# Trim23 – E3 ubiquitin-protein ligase TRIM23, Mus musculus

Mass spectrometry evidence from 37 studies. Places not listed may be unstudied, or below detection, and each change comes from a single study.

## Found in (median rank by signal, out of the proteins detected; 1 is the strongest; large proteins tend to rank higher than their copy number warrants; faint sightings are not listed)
  glomeruli — rank 540 of 9700 (1 study)
  forearm bone — rank 1500 of 6400 (1 study)
  femur — rank 1600 of 6200 (1 study)
  pelvis — rank 1700 of 6100 (1 study)
  calvaria — rank 1400 of 4600 (1 study)
  alveolar macrophages — rank 1400 of 4000 (1 study)
  iKras PDAC cells — rank 1700 of 5100 (1 study)
  fetal liver HSPCs — rank 1600 of 3800 (1 study)
  ventral tegmental area — rank 1700 of 3200 (1 study)
  Hepa 1-6 cells — rank 2900 of 7800 (1 study)
  CD4+ T cells — rank 2800 of 6100 (3 studies, 2600 to 3600)
  primary neurons — rank 3600 of 9200 (1 study)
  liver — rank 3300 of 7000 (6 studies, 1000 to 4800)
  lung — rank 3500 of 7700 (2 studies, 2200 to 4800)
  embryonic stem cells — rank 3100 of 6000 (2 studies, 1300 to 5000)
  pericytes — rank 2900 of 5000 (1 study)
  spleen — rank 3500 of 7000 (2 studies, 3000 to 3900)
  hippocampus — rank 3500 of 6300 (4 studies, 2700 to 5100)
  cerebral cortex — rank 3400 of 5700 (2 studies, 2200 to 4700)
  Th2 cells — rank 4200 of 7100 (1 study)
  B cells — rank 3900 of 6000 (1 study)
  intestinal epithelial cells — rank 4300 of 7300 (1 study)
  striatum — rank 4600 of 7700 (2 studies, 4100 to 5000)
  MIN6 cells — rank 5400 of 8300 (1 study)

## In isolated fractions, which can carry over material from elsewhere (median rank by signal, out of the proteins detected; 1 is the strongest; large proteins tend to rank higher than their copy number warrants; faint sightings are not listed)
  mesothelial cells, membranes — rank 1400 of 6000 (1 study)
  small intestinal epithelial cells, membranes — rank 1600 of 6400 (1 study)

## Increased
  FOXK1 overexpression vs empty vector, both activated with CD3/CD28 for 48 h [primary CD4+ T cells from mice transduced with a Foxk1 vector vs primary CD4+ T cells from mice transduced with an empty vector]: quantified only in FOXK1 48 h (n=4)
  4 weeks vs 1 week of age [liver of C57BL/6J mice]: 2x (n=10)

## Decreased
  32 °C vs 37 °C, both in 350 mOsm/l medium [quiescent primary lung fibroblasts from mice, grown to confluence in culture]: 1.4x (n=2)

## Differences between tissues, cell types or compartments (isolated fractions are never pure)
  lobule layer 8 vs lobule layer 1 [hepatocytes sorted by CD73 and E-cadherin from mouse liver]: 2.1x lower (n=5)